## Homo sapiens SGO2 (Shugoshin 2) [Q562F6]

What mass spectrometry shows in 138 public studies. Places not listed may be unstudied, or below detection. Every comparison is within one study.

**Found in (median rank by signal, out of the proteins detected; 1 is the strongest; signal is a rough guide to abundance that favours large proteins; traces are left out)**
* KBM-7 cells | #710 of 7500 (1 study)
* OCI-Ly1 cells | #1600 of 7900 (1 study)
* blastocyst | #1400 of 5800 (1 study)
* testis | #1400 of 5700 (1 study)
* germinal vesicle oocytes | #1500 of 6000 (1 study)
* RC-K8 cells | #2200 of 7800 (1 study)
* PANC-1 cells | #2400 of 8200 (2 studies, 1500 to 3300)
* HaCaT cells | #2200 of 6600 (1 study)
* MDA-MB-231 cells | #2000 of 5600 (6 studies, 1000 to 6400)
* WM239A cells | #2600 of 7100 (1 study)
* SUM159PT cells | #2800 of 7200 (1 study)
* HFFF-TERT fibroblasts (Homo sapiens with Human betaherpesvirus 5) | #2900 of 7800 (1 study)
* fibroblasts (Homo sapiens with Human betaherpesvirus 5) | #2800 of 6900 (1 study)
* HaCaT cells (Homo sapiens with Human alphaherpesvirus 1) | #2900 of 6600 (1 study)
* NALM-6 cells | #3200 of 8100 (1 study)
* SEM cells | #3400 of 8100 (1 study)
* HFFF-TERT fibroblasts (Homo sapiens with human cytomegalovirus) | #3200 of 7300 (1 study)
* K029A cells | #3200 of 6600 (1 study)
* HFFF2 cells (Homo sapiens with Human betaherpesvirus 5) | #3200 of 6800 (1 study)
* THP-1 cells | #3300 of 7100 (1 study)
* NCI-H929 cells | #3600 of 8500 (1 study)
* HEK293T cells | #3400 of 7400 (4 studies, 1800 to 6600)
* D283 Med cells | #4000 of 9600 (1 study)
* K562 cells | #3800 of 8100 (3 studies, 2700 to 4900)
* JJN-3 cells | #4000 of 8400 (1 study)
* BeWo b30 cells | #2800 of 4000 (1 study)
* induced pluripotent stem cells | #4000 of 7800 (3 studies, 2300 to 4900)
* HAP1 cells | #4000 of 7900 (4 studies, 830 to 5800)
* embryoid bodies | #3900 of 7200 (1 study)
* T-ALL cells | #4000 of 7500 (1 study)
* BT-20 cells | #4200 of 8100 (1 study)
* H4 cells | #3300 of 5100 (1 study)
* HLE-B3 cells | #3200 of 4600 (1 study)
* CD4+ T cells | #4100 of 7700 (1 study)
* TIG-3 cells | #3900 of 6700 (1 study)
* Ramos cells | #4000 of 6800 (1 study)
* 2-cell embryo | #3700 of 6100 (1 study)
* RKO cells | #4000 of 7000 (1 study)
* cultured breast cell line | #4000 of 6900 (1 study)
* NCI-H660 cells | #4800 of 9500 (1 study)
* 1321N1 cells | #5100 of 11000 (1 study)
* A549 cells | #4600 of 8700 (2 studies, 2700 to 6600)
* MIA PaCa-2 cells | #4600 of 8600 (1 study)
* embryonic stem cells | #4700 of 9000 (3 studies, 3300 to 5800)
* Flp-In T-REx 293 cells | #4500 of 8300 (1 study)
* SH-SY5Y cells | #4900 of 9500 (2 studies, 3500 to 6200)
* tumor pericytes | #3800 of 5600 (1 study)
* SK-MEL-28 cells | #5300 of 11000 (1 study)
* HepG2 cells | #4200 of 6600 (2 studies, 2800 to 5600)
* PLB-985 cells | #4000 of 5900 (1 study)
* HT-1080 cells | #4800 of 8500 (2 studies, 4500 to 5100)
* Jurkat cells | #4400 of 7100 (4 studies, 950 to 5700)
* HUVEC | #4200 of 6500 (1 study)
* hESC-derived organoids | #4600 of 7200 (1 study)
* fibroblasts | #4600 of 7300 (3 studies, 4600 to 5200)
* fibroblasts (Homo sapiens with Murine respirovirus) | #4700 of 7300 (1 study)
* HCT116 cells | #5200 of 9000 (3 studies, 5100 to 5400)
* MDA-MB-468 cells | #5800 of 11000 (1 study)
* foreskin fibroblasts | #5300 of 9000 (1 study)
* A375 cells | #5200 of 8500 (2 studies, 5000 to 5400)
* MD55A3 cells | #5000 of 7700 (1 study)
* SW480 cells | #5100 of 8000 (2 studies, 4200 to 6000)
* 1BR3-hTERT cells | #4900 of 7400 (1 study)
* U937 cells | #4900 of 7300 (1 study)
* COR-L24 cells | #5300 of 8500 (1 study)
* SU.86.86 cells | #5200 of 7900 (1 study)
* Ewing sarcoma cells | #5100 of 7300 (1 study)
* iPSC-derived astrocytes (Homo sapiens with JC polyomavirus) | #5200 of 7600 (1 study)
* cultured cancer cells | #5500 of 8300 (1 study)
* Huh7 cells | #6100 of 9800 (3 studies, 4100 to 7000)
* KYSE-270 cells | #5600 of 8300 (1 study)
* HEK293 cells | #5900 of 8700 (5 studies, 4800 to 6300)
* LS180 cells | #7300 of 11000 (1 study)
* iPSC-derived cardiomyocytes | #7500 of 11000 (1 study)

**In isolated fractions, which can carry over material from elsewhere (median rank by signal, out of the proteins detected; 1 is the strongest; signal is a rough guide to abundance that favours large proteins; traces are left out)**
* Huh7 cells, nucleus | #700 of 4200 (1 study)
* fibroblasts, nucleus (Homo sapiens with Murine respirovirus) | #1300 of 6600 (1 study)
* HEK293 cells, chromatin | #1300 of 4500 (1 study)
* fibroblasts, nucleus | #1700 of 6600 (1 study)
* HEK293T cells, microsomes | #1900 of 6400 (1 study)

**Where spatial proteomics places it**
* nucleus | NCI-H1568 cells, NCI-H1975 cells, NCI-H2009 cells, NCI-H727 cells, HEK293 cells

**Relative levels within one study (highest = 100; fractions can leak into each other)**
* bone cancer cell lines 100, haematopoietic and lymphoid cancer cell lines 67, soft tissue cancer cell lines 61, liver cancer cell lines 60, down to pleura cancer cell lines 19
* BT-549 cells 100, LCC2 cells 84, HCC1937 cells 75, HCC1954 cells 75, down to SK-BR-3 cells 54
* fractions of neural stem cells: nucleus 100, whole 28, cytosol 16

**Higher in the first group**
* primary B cells isolated from human peripheral blood and cultured; EBV infection (4 days) vs uninfected: 6.9-fold (n=3)
* primary B cells isolated from human peripheral blood and cultured; EBV infection (7 days) vs uninfected: 5.7-fold (n=3)
* primary B cells isolated from human peripheral blood and cultured; EBV infection (14 days) vs uninfected: 5.3-fold (n=3)
* primary B cells isolated from human peripheral blood and cultured; EBV infection (28 days) vs uninfected: 3.2-fold (n=3)
* cultured human cells; covalent PIN1 inhibitor CL41 vs DMSO: 2.2-fold (n=2)
* cultured human cells; covalent PIN1 inhibitor CL71 vs DMSO: 1.7-fold (n=2)
* cultured human cells; covalent PIN1 inhibitor CL74 vs DMSO: 1.3-fold (n=2)
* human HCT116 cells; indisulam (24 h) vs DMSO: 3.1-fold (n=6)
* human HEK293 cells with dTAG knock-in of PPP2CA; dTAG13 vs DMSO: 1.7-fold (n=3)
* human HEK293T cells; MLN4924 (2 µM, 24 h) vs DMSO: 1.9-fold (n=3)
* human HEK293T cells; chronic heat stress 39 °C for 1 day vs 37 °C, wild type: 4.8-fold (n=3)
* human HEK293T cells; chronic heat stress 39 °C for 4 days vs 37 °C, wild type: 2.1-fold (n=3)
* human HEK293T cells; chronic heat stress 39 °C for 1 day vs 37 °C, Hsp90α knockout: 3.2-fold (n=3)
* human HEK293T cells; chronic heat stress 39 °C for 4 days vs 37 °C, Hsp90α knockout: 2.2-fold (n=3)
* human HEK293T cells; chronic heat stress 39 °C for 1 day vs 37 °C, Hsp90β knockout: 1.6-fold (n=3)
* human HEK293T cells; MG132 vs DMSO in complete medium: 2.5-fold (n=4)
* human HEK293T cells; MLN4924 vs DMSO in complete medium: 2.2-fold (n=4)
* human HEK293T cells; MG132 vs DMSO in cysteine-free medium: 1.6-fold (n=4)
* human HEK293T cells; MLN4924 vs DMSO in cysteine-free medium: 1.9-fold (n=4)
* human HFFF-TERT fibroblasts; MG132 (from 2 h after infection) vs no MG132, in vaccinia virus infection at 12 h: 1.5-fold (n=3)
* human HL-60 acute myeloid leukemia cells; venetoclax-azacitidine resistant subline vs parental: 1.8-fold (n=4)
* human hTERT-RPE-1 cells synchronised with palbociclib; 6 h (S phase) vs 0 h after release from palbociclib arrest: 2-fold (n=2)
* human hTERT-RPE-1 cells synchronised with palbociclib; 10 h (G2) vs 0 h after release from palbociclib arrest: 3.6-fold (n=2)
* human hTERT-RPE-1 cells synchronised with palbociclib; 15 h (M/early G1) vs 0 h after release from palbociclib arrest: 4.4-fold (n=2)
* human IMR90 lung fibroblasts; 8 uM Bortezomib (4 h) vs untreated, proliferative cells: 2-fold (n=4)
* human IMR90 lung fibroblasts; 8 uM Bortezomib (4 h) vs untreated, senescent cells: 1.8-fold (n=4)
* human JMSU1 bladder cancer cells; erdafitinib-resistant vs parental: 1.8-fold (n=3)
* human K029A melanoma cells; pitavastatin plus GGPP vs pitavastatin alone, in BRAF-inhibitor resistant cells: 1.7-fold (n=3)
* human K562 cells separated by centrifugal elutriation; G2 phase vs G1 phase: 2.5-fold (n=3)
* early-stage non-small cell lung cancer tumours; squamous cell carcinoma vs adenocarcinoma: 1.4-fold (n=32)
* early-stage non-small cell lung cancer tumours; large cell carcinoma vs adenocarcinoma: 1.7-fold (n=22)
* early-stage non-small cell lung cancer tumours; large cell neuroendocrine carcinoma vs adenocarcinoma: 2.2-fold (n=10)
* human MEL202 uveal melanoma cells with SF3B1 R625G mutation; talazoparib (50 nM, 48 h) vs DMSO: 2.3-fold (n=3)
* human PaTu-8902 pancreatic cancer cells; 500 nM brequinar (24 h) vs DMSO: 1.5-fold (n=3)
* human PaTu-8902 pancreatic cancer cells; 5 uM brequinar (24 h) vs DMSO: 1.6-fold (n=3)
* human PaTu-8902 pancreatic cancer cells; 500 nM brequinar (7 days) vs DMSO: 1.3-fold (n=3)
* human PaTu-8902 pancreatic cancer cells; 5 uM brequinar (7 days) vs DMSO: 1.4-fold (n=3)
* human PC3 prostate cancer cells vs human RWPE-1 benign prostate epithelial cells; PC3 prostate cancer cells vs benign RWPE-1 cells, both in MEM: quantified only in PC3 (n=3)
* human PSN1 pancreatic cancer cells; JNJ-64619178 plus indisulam (96 h) vs DMSO: 1.6-fold (n=8)
* human SK-N-BE2 neuroblastoma cells; VZV infection (48 h) vs uninfected: 1.6-fold (n=12)
* human SK-N-BE2 neuroblastoma cells; VZV infection (30 h) vs uninfected: quantified only in VZV 30 h (n=4)
* human U251 glioblastoma cells under continuous temozolomide treatment; temozolomide for 6 days vs untreated: 1.5-fold (n=5)
* chromatin fraction of human U2OS ARH3 knockout cells; olaparib vs DMSO, both ARH3 knockout with 90 min H2O2: 2-fold (n=4)

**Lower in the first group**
* human 1BR3-hTERT immortalized fibroblasts; 6 Gy irradiation (48 h) vs untreated, in PBRM1 knockout cells: 1.7-fold (n=2)
* human A375 melanoma cells; gemcitabine plus JNK-IN-8 vs gemcitabine alone: 2.1-fold (n=3)
* 10-week cortical organoids differentiated from human induced pluripotent stem cells vs human induced pluripotent stem cells (UCLiOO017-A-1 line); cortical organoids (IDMA medium) vs undifferentiated iPSCs: quantified only in iPSC (n=3)
* cultured human cells (FamC set); Torin vs DMSO: 1.5-fold (n=4)
* cultured human cells (FamB set); Torin vs DMSO: 1.3-fold (n=4)
* cultured human cells; FBL knockdown vs scrambled control, 96 h: 1.5-fold (n=3)
* embryoid bodies differentiated from human HS980 embryonic stem cells vs human HS980 embryonic stem cells; embryoid body differentiation vs undifferentiated stem cells: 1.6-fold (n=3)
* FACS-sorted erythroid cells from in vitro differentiation of human CD34+ hematopoietic stem and progenitor cells; orthochromatic stage vs polychromatophilic stage: quantified only in Poly (n=4)
* human HCC827 lung adenocarcinoma cells; gefitinib-resistant HCC827/GR vs parental HCC827: quantified only in HCC827 parental (n=3)
* human HCT116 cells with auxin-inducible degron-tagged UPF1; auxin-induced UPF1 depletion (15 h) vs DMSO: 1.8-fold (n=5)
* human HCT116 cells with auxin-inducible degron-tagged UPF1; auxin-induced UPF1 depletion (18 h) vs DMSO: 1.8-fold (n=5)
* human HEK293 cells; BI03058451 (1 µM, 24 h) vs DMSO: 1.5-fold (n=3)
* human HEK293 cells; cycloheximide (100 µg/ml, 24 h) vs DMSO: 1.6-fold (n=3)
* human HEK293 cells; CC-885 (1 µM, 24 h) vs DMSO: 1.5-fold (n=3)
* human HEK293T cells; cysteine-free medium vs complete medium (24 h): 1.7-fold (n=4)
* human HT-1080 fibrosarcoma cells; RSL3 vs vehicle (DMSO): 1.5-fold (n=3)
* human HT29 colorectal cancer cells; PHD2 and GSTP1 double knockout vs control: quantified only in Control (n=3)
* NP-40-insoluble fraction of human IMR90 lung fibroblasts; replicative senescent vs proliferative: quantified only in Proliferative (n=4)
* NP-40-insoluble fraction of human IMR90 lung fibroblasts; replicative senescent vs proliferative, both ATP-supplemented: 2.1-fold (n=4)
* proliferative early-passage human IMR90 lung fibroblasts; Inflachromene (5 days) vs untreated: quantified only in untreated (n=3)
* proliferative early-passage human IMR90 lung fibroblasts; serum starvation (0.01% FBS, 1 day) vs complete medium: quantified only in untreated (n=3)
* human IMR90 lung fibroblasts; replicative senescent vs proliferative cells: 1.5-fold (n=4)
* human IMR90 lung fibroblasts; replicative senescence vs proliferative cells: 2-fold (n=4)
* human IMR90 lung fibroblasts; replicative senescence vs proliferative: 1.5-fold (n=4)
* human IMR90 lung fibroblasts; replicative senescence vs proliferative, both treated with 8 uM Bortezomib for 4 h: 1.6-fold (n=4)
* induced hepatocytes differentiated from human iPSCs in culture vs human induced pluripotent stem cells; induced hepatocytes vs iPSCs, both control: quantified only in iPSC control (n=5)
* H9 human embryonic stem cells differentiating into induced neurons by NGN2 induction; day 2 vs day 0 of neuronal differentiation: 1.5-fold (n=2)
* H9 human embryonic stem cells differentiating into induced neurons by NGN2 induction; day 4 vs day 0 of neuronal differentiation: 2.7-fold (n=2)
* H9 human embryonic stem cells differentiating into induced neurons by NGN2 induction; day 6 vs day 0 of neuronal differentiation: 2.6-fold (n=2)
* H9 human embryonic stem cells differentiating into induced neurons by NGN2 induction; day 8 vs day 0 of neuronal differentiation: 3.9-fold (n=2); this study has 2 more such comparisons
* human iPSC-derived cells carrying doxycycline-inducible NGN2, cultured feeder-free; day 7 of neuronal induction vs undifferentiated iPSCs: quantified only in iPSC (n=3)
* human iPSC-derived cells carrying doxycycline-inducible NGN2, cultured feeder-free; day 14 of neuronal induction vs undifferentiated iPSCs: quantified only in iPSC (n=3)
* human induced pluripotent stem cells differentiated into keratinocytes in culture; day 17 of differentiation vs day 0: quantified only in Day 0 (n=5)
* human KOLF2.1J iPSCs differentiated into neurons in culture; day 7 of neuronal differentiation vs undifferentiated iPSCs: quantified only in day 0 (n=5)
* human KOLF2.1J iPSCs differentiated into neurons in culture; day 14 of neuronal differentiation vs undifferentiated iPSCs: quantified only in day 0 (n=5)
* human KOLF2.1J iPSCs differentiated into neurons in culture; day 21 of neuronal differentiation vs undifferentiated iPSCs: quantified only in day 0 (n=5)
* human KOLF2.1J iPSCs differentiated into neurons in culture; day 28 of neuronal differentiation vs undifferentiated iPSCs: quantified only in day 0 (n=5)
* human NGN3-inducible iPSC-derived neurons (NGN3m line) differentiated in culture; day 5 vs day 0 of doxycycline-induced NGN3 differentiation: quantified only in Day 0 (n=3)
* human NGN3-inducible iPSC-derived neurons (NGN3m line) differentiated in culture; day 5 vs day 3 of doxycycline-induced NGN3 differentiation: quantified only in Day 3 (n=3)
* human Ff-I01 iPSCs differentiated into hepatocyte-like cells in 2D culture; day 13 of differentiation vs day 0 iPSCs: 2.3-fold (n=3)
* human Ff-I01 iPSCs differentiated into hepatocyte-like cells in 2D culture; day 21 of differentiation vs day 0 iPSCs: 2.7-fold (n=3)
* human K029A melanoma cells; pitavastatin (24 h) vs DMSO, in BRAF-inhibitor resistant cells: 1.5-fold (n=3)
* human K029A melanoma cells; chronic BRAF-inhibitor resistant vs parental, both DMSO-treated: 1.7-fold (n=3)
* immortalized human KM155C25 skeletal muscle satellite cells; differentiation day 1 (24 h) vs proliferating myoblasts (day -1): 2.8-fold (n=3)
* immortalized human KM155C25 skeletal muscle satellite cells; differentiation day 2 (48 h) vs proliferating myoblasts (day -1): 3.5-fold (n=3)
* immortalized human KM155C25 skeletal muscle satellite cells; differentiation day 3 (72 h) vs proliferating myoblasts (day -1): 3.5-fold (n=3)
* immortalized human KM155C25 skeletal muscle satellite cells; differentiation day 4 (96 h) vs proliferating myoblasts (day -1): 3.4-fold (n=3)
* human LNCaP cells; compound T (48 h) vs DMSO: quantified only in LNCaP DMSO (n=3)
* human MDA-MB-231 breast cancer cells; CD44 siRNA knockdown vs control: 1.5-fold (n=3)
* human MDA-MB-231 breast cancer cells; palbociclib (7 days) vs DMSO, in serum-containing medium: 2.1-fold (n=2)
* human MDA-MB-231 breast cancer cells; palbociclib (7 days) vs DMSO, serum-free medium for the last 24 h: 1.8-fold (n=3)
* human MM.1S multiple myeloma cells; palbociclib (24 h) vs DMSO: 2.9-fold (n=2)
* human NCI-H1944 lung adenocarcinoma cells; IFN-γ (48 h) vs no IFN-γ, both with PTP4A1 siRNA: 1.7-fold (n=3)
* human OMM2.5 uveal melanoma cells expressing Cas9 with a doxycycline-inducible CDS2 sgRNA; doxycycline-induced CDS2 knockout vs DMSO vehicle: 2.2-fold (n=3)
* human PANC-1 pancreatic cancer cells; RMC-7977 (24 h) vs DMSO: 2.5-fold (n=3)
* human PANC-1 pancreatic cancer cells; RMC-7977 (168 h) vs DMSO: 3.4-fold (n=3)
* human PC3 cells; compound T (48 h) vs DMSO: quantified only in PC3 DMSO (n=3)
* human SH-SY5Y neuroblastoma cells; differentiation for 10 days vs undifferentiated, wild type: quantified only in WT undifferentiated (n=3)
* human SW1222 colorectal cancer cells; acidic pH 6.4 vs pH 7.4, both in hypoxia: 1.8-fold (n=3)

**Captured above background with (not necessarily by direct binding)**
* streptavidin pull-downs of biotinylated proteins from human A549 cells expressing BRD9-TurboID vs streptavidin pull-downs of biotinylated proteins from human A549 cells expressing mCherry-TurboID; BRD9-TurboID vs mCherry-TurboID control: 13-fold (n=3)
* human NCI-H69 small cell lung cancer cells; EZH2 ProtA-TurboID vs IgG control, after DMSO: 2.3-fold (n=3)
* anti-FLAG pull-downs from human SW620 colon cancer cells; Flag-Tet2CD pull-down vs empty vector pull-down: quantified only in SW620 Tet2CD (n=3, technical repeats)

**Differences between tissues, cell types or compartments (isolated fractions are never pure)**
* Homo sapiens; foreskin fibroblasts vs HS980 embryonic stem cells: 1.5-fold lower (n=3)
* human neural stem cells; nucleus vs whole cell input: 3.5-fold higher (n=4)
* human neural stem cells; nucleus vs cytosol: 6.2-fold higher (n=4)

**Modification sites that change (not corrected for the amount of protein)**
* K521 acetylation (Q562F6): human HAP1 cells; MS-275 (3 µM, 24 h) vs untreated: 1.7-fold higher (n=3)
* K521 acetylation (Q562F6): human HAP1 cells; HDAC3 knockout with catalytically inactive HDAC3 vs wild type: 1.6-fold higher (n=3)
* S1032 phosphorylation (Q562F6): human OVCAR5 ovarian cancer cells; cisplatin for 24 h vs untreated, V5-CT45 cells: 3-fold lower (n=4)
* S1085 phosphorylation (Q562F6): human BT-474 cells; 10% serum (10 min) vs untreated: 3-fold higher (n=4)
* S1085 phosphorylation (Q562F6): human DLD-1 cells; 10% serum (10 min) vs untreated: 4.5-fold higher (n=4)
* S1085 phosphorylation (Q562F6): human HaCaT cells; 10% serum (10 min) vs untreated: 3.1-fold higher (n=4)
* S1085 phosphorylation (Q562F6): human ML-1 cells; 10% serum (10 min) vs untreated: 2.9-fold higher (n=4)
* S1085 phosphorylation (Q562F6): human SU-DHL-4 cells; additional 10% serum (10 min) vs untreated: 3.1-fold higher (n=4)
* S1085 phosphorylation (Q562F6): human SW-480 colorectal adenocarcinoma cells; LB-100 (4 µM, 12 h) vs untreated: 4.7-fold higher (n=4)
* S1144 phosphorylation (Q562F6): human DLD-1 cells; 10% serum (10 min) vs untreated: 2.2-fold higher (n=4)
* S1181 phosphorylation (Q562F6): human A549 cells; HBSS starvation (1 h) vs fed DMEM: 2.5-fold lower (n=6)
* S1187 phosphorylation (Q562F6): human SW837 colorectal cancer cells; MRTX1257 (24 h) vs DMSO: 1.4-fold lower (n=4)